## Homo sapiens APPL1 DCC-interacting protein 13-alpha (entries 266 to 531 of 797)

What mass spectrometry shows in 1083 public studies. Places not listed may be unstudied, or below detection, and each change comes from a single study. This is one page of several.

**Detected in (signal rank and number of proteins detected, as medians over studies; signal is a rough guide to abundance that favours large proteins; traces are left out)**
thyroid gland  rank 1600 of 4100 (2 studies, 1600 to 1700)
temporal lobe  rank 1600 of 3800 (1 study)
ovary  rank 1500 of 3600 (2 studies, 1400 to 1700)
colon organoids  rank 1900 of 5400 (2 studies, 1400 to 2300)
CaOV3 cells  rank 1800 of 5000 (1 study)
LNCaP cells  rank 2000 of 6100 (6 studies, 1400 to 2600)
Burkitt lymphoma tumor  rank 1800 of 4900 (1 study)
A1847 cells  rank 1700 of 4400 (1 study)
PSN1 cells  rank 2400 of 8900 (1 study)
meningioma  rank 1000 of 1600 (2 studies, 590 to 1500)
OCI-Ly1 cells  rank 2300 of 7900 (1 study)
CD34+ bone marrow cells  rank 1600 of 4100 (1 study)
breast tumor  rank 1500 of 3700 (6 studies, 1300 to 2600)
craniopharyngioma  rank 1500 of 3600 (1 study)
occipital cortex  rank 1600 of 3800 (1 study)
olfactory mucosa  rank 1500 of 3300 (1 study)
SIG-M5 cells  rank 2000 of 5800 (1 study)
AML cells  rank 2000 of 5800 (4 studies, 1400 to 3600)
liver sinusoidal endothelial cells  rank 2100 of 6800 (1 study)
AMO-1 cells  rank 1600 of 3900 (2 studies, 1400 to 1900)
colon  rank 1700 of 4400 (6 studies, 980 to 2000)
stratum corneum  rank 1500 of 3500 (1 study)
HLE-B3 cells  rank 1800 of 4600 (1 study)
medulloblastoma tumor  rank 2400 of 8300 (1 study)
liver metastasis  rank 2200 of 7000 (1 study)
skeletal muscle  rank 1400 of 2800 (10 studies, middle half 1300 to 1700)
iPSC-derived neural cells  rank 2400 of 8300 (1 study)
PLB-985 cells  rank 2000 of 5900 (1 study)
KURAMOCHI cells  rank 1900 of 5100 (1 study)
visceral adipose tissue  rank 1300 of 2500 (1 study)
white matter  rank 1500 of 3100 (4 studies, 970 to 2000)
BT40 cells  rank 1800 of 4600 (1 study)
trophoblast stem cells  rank 1900 of 5200 (2 studies, 1400 to 2400)
JeKo-1 cells  rank 2000 of 5500 (1 study)
monocytes (Homo sapiens with Zika virus)  rank 1400 of 2800 (1 study)
UM-UC-3 cells  rank 1700 of 4100 (2 studies, 1400 to 2000)
paraganglioma  rank 1600 of 3500 (1 study)
subcutaneous adipose tissue  rank 1800 of 4800 (2 studies, 1800 to 1900)
HEK293T cells  rank 2000 of 5600 (39 studies, middle half 1800 to 2600)
OMM2.5 cells  rank 1500 of 3400 (1 study)
cardiac organoids  rank 1900 of 5200 (2 studies, 1000 to 2800)
oocytes  rank 1200 of 1900 (1 study)
dorsolateral prefrontal cortex  rank 1400 of 2800 (1 study)
HMy2.C1R cells  rank 2400 of 7700 (1 study)
CCRF-CEM cells  rank 1600 of 3600 (1 study)
ES-2 cells  rank 1900 of 4800 (1 study)
metastatic pancreatic ductal adenocarcinoma tumor  rank 2200 of 7000 (1 study)
brain organoids (Homo sapiens with Oropouche virus)  rank 1900 of 5200 (1 study)
pancreatic duct-like organoids  rank 1900 of 5200 (2 studies, 1800 to 2000)
Flp-In T-REx 293 cells  rank 2500 of 8300 (1 study)
TT cells  rank 2400 of 8100 (1 study)
Mono-Mac-6 cells  rank 2100 of 6000 (1 study)
infrarenal aorta  rank 1300 of 2300 (1 study)
T24 cells  rank 2100 of 5700 (3 studies, 1100 to 3000)
fibroblastic foci  rank 1400 of 2700 (1 study)
intermediate monocytes  rank 1700 of 4100 (1 study)
OCI-AML2 cells  rank 2000 of 5200 (2 studies, 1900 to 2000)
MM6 cells  rank 2100 of 5900 (1 study)
ovarian carcinoma  rank 1800 of 4400 (1 study)
middle temporal gyrus  rank 1600 of 3200 (1 study)
dental pulp stem cells  rank 1800 of 4400 (1 study)
granulosa cells  rank 2000 of 5200 (2 studies, 1900 to 2000)
circulating osteoprogenitor cells  rank 1500 of 2900 (1 study)
JJN-3 cells  rank 2500 of 8400 (1 study)
iPSC-derived podocytes  rank 1600 of 3400 (1 study)
sensorimotor cortex  rank 1600 of 3200 (1 study)
OECM-1 cells  rank 2200 of 6700 (1 study)
fibroblasts  rank 2300 of 7000 (4 studies, 1700 to 4200)
meninges  rank 1400 of 2800 (2 studies, 1300 to 1600)
embryoid bodies  rank 2300 of 7200 (1 study)
OCI-AML5 cells  rank 2100 of 5900 (1 study)
iPSC-derived midbrain dopaminergic neurons  rank 2300 of 6800 (2 studies)
NB4 cells  rank 1900 of 4900 (2 studies)
exocrine pancreas parenchyma  rank 1400 of 2500 (1 study)
sonicate fluid  rank 1500 of 2700 (1 study)
epidermis of skin equivalent  rank 1700 of 3700 (1 study)
HBEC3-KT cells  rank 1900 of 4600 (1 study)
interventricular septum  rank 2100 of 5400 (1 study)
trophectoderm-like cells  rank 2600 of 8600 (1 study)
honeycomb cyst airway  rank 1700 of 3500 (1 study)
RPE1 cells  rank 1700 of 3800 (4 studies, 1500 to 2100)
NLF cells  rank 1700 of 3600 (1 study)
embryonic stem cells  rank 2400 of 7200 (5 studies, 1500 to 3300)
double-positive cells  rank 2100 of 5800 (1 study)
HEK293 cells  rank 2200 of 6400 (41 studies, middle half 1900 to 2800)
vertebra  rank 2100 of 5700 (1 study)
WM239A cells  rank 2400 of 7200 (1 study)
meibomian gland carcinoma cells  rank 1700 of 3800 (1 study)
primary hepatocytes  rank 2100 of 5400 (2 studies, 1700 to 2500)
prostate  rank 1900 of 4700 (2 studies, 1700 to 2200)
prostate cancer cells  rank 2800 of 9600 (1 study)
skeletal muscle fibers  rank 1400 of 2400 (5 studies, 970 to 1800)
MV4-11 cells  rank 2300 of 6700 (5 studies, 730 to 2900)
bone marrow mesenchymal stromal cells  rank 2000 of 4800 (2 studies, 1800 to 2200)
transplanted colon organoids  rank 2000 of 4700 (1 study)
iPSC-derived macrophages  rank 1900 of 4500 (4 studies, 1300 to 2300)
UPMM3 cells  rank 1600 of 3200 (1 study)
MEL202 R625G-DEG cells  rank 2600 of 7900 (1 study)
T-ALL cells  rank 2000 of 4800 (2 studies, 1300 to 2700)
NCI-H929 cells  rank 2700 of 8500 (1 study)
Patu-T cells  rank 1500 of 2800 (1 study)
lung adenocarcinoma cells  rank 2400 of 7100 (2 studies, 2000 to 2800)
LS174T cells  rank 2000 of 4700 (2 studies, 1900 to 2000)
colon submucosa/wall  rank 1600 of 3000 (1 study)
HT-29 cells  rank 2600 of 8300 (4 studies, 1800 to 4000)
ML-2 cells  rank 2200 of 5800 (1 study)
hCMEC/D3 cells  rank 2100 of 5500 (2 studies, 1600 to 2700)
RPMI-8226 cells  rank 2300 of 6200 (2 studies, 1900 to 2600)
adrenal medulla  rank 1400 of 2400 (1 study)
Ishikawa cells  rank 2100 of 5400 (2 studies, 2000 to 2200)
MRC-5 cells  rank 2200 of 5900 (1 study)
brain microvascular endothelial cells  rank 2000 of 4900 (5 studies, 1900 to 3000)
SK-BR-3 cells  rank 2200 of 5600 (3 studies, 2000 to 3500)
SD-1 cells  rank 2200 of 5700 (1 study)
HEK293 Flp-In cells  rank 2700 of 8400 (1 study)
LP-1 cells  rank 2600 of 8100 (1 study)
iPSC-derived cortical neurons  rank 2200 of 5500 (2 studies, 1100 to 3200)
jejunal mucosa  rank 2400 of 6400 (1 study)
iris  rank 1500 of 2800 (1 study)
bladder cancer cell lines  rank 2000 of 4900 (1 study)
H1299 cells  rank 2500 of 7300 (3 studies, 1700 to 2900)
NBL-S cells  rank 1800 of 3900 (1 study)
induced hepatocytes  rank 2300 of 5900 (1 study)
prostate tumor orthograft (Homo sapiens with Mus musculus)  rank 1600 of 3000 (1 study)
hepatic progenitor cells  rank 1700 of 3400 (1 study)
EA.hy926 cells  rank 2600 of 7900 (2 studies, 2400 to 2800)
A2780 cells  rank 2300 of 6100 (4 studies, 1500 to 3200)
MRC-5 cells (Homo sapiens with Simian adenovirus Y25 with Severe acute respiratory syndrome coronavirus 2)  rank 2300 of 5900 (1 study)
Flp-In 293 cells  rank 2600 of 7700 (1 study)
CD4+ T cells  rank 2600 of 7700 (3 studies, 1800 to 4700)
sperm  rank 2100 of 5000 (5 studies, 1300 to 3000)
intestine  rank 1500 of 2600 (1 study)
medulla oblongata  rank 1600 of 2900 (1 study)
muscle-tendon tissue  rank 1600 of 3000 (1 study)
skull  rank 2000 of 4200 (2 studies, 1500 to 2400)
HAP1 cells  rank 2500 of 7100 (11 studies, middle half 1700 to 2700)
A549-hACE2 cells (Homo sapiens with Severe acute respiratory syndrome coronavirus 2)  rank 2500 of 6700 (1 study)
differentiated neurons  rank 1700 of 3200 (1 study)
BT-20 cells  rank 2300 of 6000 (2 studies, 2200 to 2500)
iPSC-derived neuronal cells  rank 2600 of 7600 (1 study)
cholangiocytes  rank 2600 of 7500 (1 study)
brown adipocytes  rank 1700 of 3100 (1 study)
type 2 skeletal muscle fibers  rank 1300 of 1900 (1 study)
U937 cells  rank 2300 of 5800 (5 studies, 1300 to 2700)
H4 neuroglioma cells  rank 1800 of 3500 (1 study)
melanoma tumor  rank 1600 of 2700 (1 study)
glioblastoma stem cells  rank 1800 of 3400 (1 study)
QBI-293 cells  rank 2500 of 7000 (1 study)
RD cells  rank 2700 of 7700 (2 studies, 2600 to 2800)
THP-1 macrophages  rank 2200 of 5200 (6 studies, 1300 to 3200)
carotid atherosclerotic plaque  rank 1700 of 3000 (2 studies, 830 to 2500)
neurons  rank 2300 of 5800 (1 study)
stem cell-derived cardiomyocyte aggregates  rank 1900 of 4000 (1 study)
OCI-AML3 cells  rank 2000 of 4500 (2 studies, 1300 to 2700)
COR-L24 cells  rank 2800 of 8500 (1 study)
HMEC-1 cells  rank 1800 of 3300 (1 study)
MCF7 and T47D cells  rank 2600 of 7400 (1 study)
A549-hACE2 cells  rank 2500 of 6700 (1 study)
Calu-3 cells (Homo sapiens with Severe acute respiratory syndrome coronavirus 2)  rank 2700 of 7400 (4 studies, 2300 to 3800)
induced pluripotent stem cells  rank 2700 of 7700 (14 studies, middle half 2100 to 3000)
cerebral organoids  rank 2500 of 6500 (6 studies, 1800 to 3300)
HUVEC  rank 2500 of 6500 (5 studies, 1600 to 4200)
SW48 cells  rank 1800 of 3400 (1 study)
NCI-H1975 cells  rank 2300 of 5500 (2 studies, 2100 to 2500)
MDA-MB-231 cells  rank 2200 of 4900 (25 studies, middle half 1800 to 2400)
BxPC-3 cells  rank 1800 of 3400 (2 studies)
U2OS cells  rank 2600 of 6600 (13 studies, middle half 2200 to 3100)
iPSC-derived astrocytes  rank 2600 of 6900 (2 studies, 2600 to 2700)
skin-derived mast cells  rank 2000 of 4100 (1 study)
PC-3 cells  rank 2600 of 6900 (7 studies, 1900 to 3100)
myoblasts (Homo sapiens with Zika virus)  rank 1800 of 3300 (1 study)
keratinocytes  rank 2000 of 3900 (2 studies, 1400 to 2500)
pericytes (Homo sapiens with Human immunodeficiency virus 1 with Severe acute respiratory syndrome coronavirus 2)  rank 2600 of 6500 (1 study)
skin fibroblasts  rank 2000 of 4100 (9 studies, middle half 1800 to 2400)
adipocytes  rank 2000 of 3700 (2 studies, 1700 to 2200)
intestinal organoid monolayers (Homo sapiens with microbial community)  rank 2600 of 6300 (1 study)
MKL-1 cells (Homo sapiens with Merkel cell polyomavirus)  rank 2000 of 3900 (1 study)
A375 cells  rank 2500 of 6000 (13 studies, middle half 2300 to 2600)
HFFF-TERT fibroblasts (Homo sapiens with Human betaherpesvirus 5)  rank 2700 of 7000 (2 studies, 2500 to 2900)
HCCLM3 cells  rank 2500 of 5800 (1 study)
Caco-2 cells  rank 2300 of 5200 (5 studies, 1600 to 3300)
kidney organoids  rank 2000 of 3800 (2 studies, 1700 to 2300)
rectal cancer  rank 2000 of 4000 (1 study)
colorectal tumor  rank 2300 of 5100 (4 studies, 1600 to 3000)
pericytes (Homo sapiens with Severe acute respiratory syndrome coronavirus 2)  rank 2600 of 6500 (1 study)
jejunal enterocytes  rank 2600 of 6200 (1 study)
fibroblasts (Homo sapiens with human cytomegalovirus)  rank 2600 of 6600 (1 study)
RKO cells  rank 2400 of 5600 (8 studies, middle half 1800 to 2700)
pericytes  rank 2600 of 6500 (1 study)
Huh1 cells  rank 2500 of 5900 (2 studies, 2100 to 2900)
lymphoblastoid cells  rank 2000 of 3600 (2 studies, 1800 to 2100)
cancer-associated fibroblasts  rank 2700 of 6700 (2 studies, 1600 to 3800)
DLD-1 cells  rank 2500 of 5600 (6 studies, 1900 to 3700)
Caco-2 cells (Homo sapiens with Severe acute respiratory syndrome coronavirus 2)  rank 2300 of 5100 (4 studies, 1800 to 3400)
HCT-15 cells  rank 2400 of 5400 (1 study)
HT-1080 cells  rank 2700 of 6600 (4 studies, 2000 to 3700)
iPSC-derived cardiomyocytes  rank 2600 of 6200 (5 studies, 1600 to 4100)
iPSC-derived dopaminergic neurons  rank 3100 of 8800 (1 study)
myoblasts  rank 1900 of 3400 (1 study)
LPS141 cells  rank 2700 of 6600 (1 study)
right atrial appendage  rank 2100 of 3900 (1 study)
pelvis  rank 2400 of 5400 (1 study)
HFE145 cells  rank 1600 of 2400 (1 study)
pancreatic tumor epithelium  rank 1900 of 3200 (1 study)
iPSC-derived neurons  rank 2700 of 6800 (6 studies, 2500 to 3800)
C-28/I2 cells  rank 2100 of 3800 (1 study)
soleus muscle  rank 2300 of 4700 (2 studies, 1100 to 3400)
fibroblasts (Homo sapiens with Human betaherpesvirus 5)  rank 2800 of 6900 (1 study)
T-REx-293 cells  rank 2800 of 7100 (2 studies, 2100 to 3500)
colorectal adenoma  rank 2400 of 5200 (2 studies, 2300 to 2500)
induced neurons  rank 2900 of 7600 (3 studies, 2100 to 3000)
acute myeloid leukemia cells  rank 2200 of 4300 (1 study)
iPSC-derived myoblasts  rank 2500 of 5700 (1 study)
esophageal epithelium  rank 1700 of 2500 (1 study)
D283 Med cells  rank 3300 of 9600 (1 study)
JHOC-5 cells  rank 2800 of 6900 (2 studies, 2300 to 3300)
IGROV1 cells  rank 2400 of 5200 (1 study)
UPMM2 cells  rank 1900 of 3000 (1 study)
neural stem cells  rank 3100 of 8400 (2 studies, 2800 to 3400)
A549 cells  rank 2800 of 6700 (22 studies, middle half 2200 to 3100)
MCF7-TR cells  rank 1900 of 3100 (1 study)
451Lu cells  rank 2100 of 4000 (1 study)
H460 cells  rank 2800 of 6500 (1 study)
iPS cells  rank 2100 of 3800 (4 studies, 1900 to 2200)
TIG-3 cells  rank 2800 of 6700 (1 study)
ileum  rank 2100 of 3500 (1 study)
cultured breast cell line  rank 2900 of 6900 (1 study)
PeTa cells  rank 2100 of 3700 (1 study)
patient-derived tumoroids  rank 2800 of 6600 (1 study)
dermal fibroblasts  rank 2600 of 5700 (8 studies, middle half 2200 to 3200)
SK-N-SH cells (Homo sapiens with Japanese encephalitis virus)  rank 2000 of 3200 (1 study)
LM3 cells  rank 2500 of 5300 (1 study)
HPAC cells  rank 2700 of 6100 (1 study)
aortic smooth muscle cells  rank 2500 of 5300 (1 study)
HepG2 cells  rank 2700 of 5800 (19 studies, middle half 2200 to 3300)
HPNE cells  rank 2500 of 4900 (1 study)
Capan-2 cells  rank 2500 of 4900 (1 study)
SK-MEL-2 cells  rank 2800 of 6600 (1 study)
MIA PaCa-2 cells  rank 2800 of 6100 (7 studies, 2200 to 3300)
dermal lymphatic endothelial cells  rank 2400 of 4600 (1 study)
Huh7 cells  rank 3000 of 7400 (9 studies, middle half 2200 to 3800)
NT2-D1 cells  rank 2500 of 4800 (1 study)
brainstem organoids  rank 1900 of 3000 (1 study)
CD8+ CAR-T cells  rank 2800 of 6400 (1 study)
activated CD4+ T cells  rank 2100 of 3400 (1 study)
gingival fibroblasts (Homo sapiens with Human alphaherpesvirus 1)  rank 2600 of 5200 (1 study)
olfactory neuroepithelial cells  rank 1900 of 2900 (1 study)
A-498 cells  rank 3000 of 7400 (1 study)
NCI-H2030 cells  rank 2700 of 5600 (2 studies, 2500 to 2900)
PC-3 and PC-3M cells  rank 1800 of 2600 (1 study)
BT-474 cells  rank 2800 of 6100 (3 studies, 1500 to 2900)
SK-N-SH cells  rank 2100 of 3300 (1 study)
KGN cells  rank 2300 of 4100 (3 studies, 2200 to 2400)
CD3+ T cells  rank 2000 of 3100 (1 study)
induced regulatory T cells  rank 2100 of 3500 (1 study)
CHLA-266 cells  rank 1900 of 2700 (1 study)
SET-2 cells  rank 2800 of 5900 (1 study)
choroid plexus organoids  rank 2900 of 6300 (1 study)
coronary artery endothelial cells  rank 2500 of 4700 (3 studies, 1600 to 3100)
NB1 cells  rank 3300 of 8300 (2 studies, 2700 to 3900)
dermal microvascular endothelial cells  rank 3000 of 6700 (2 studies, 2000 to 3900)
Purkinje cells  rank 2100 of 3400 (1 study)
MCF10A cells  rank 2900 of 6300 (7 studies, 1700 to 3800)
nasal epithelium ALI culture (Homo sapiens with Severe acute respiratory syndrome coronavirus 2)  rank 2400 of 4300 (1 study)
thymus  rank 2000 of 3100 (1 study)
HFFF2 cells (Homo sapiens with Human betaherpesvirus 5)  rank 3000 of 6800 (1 study)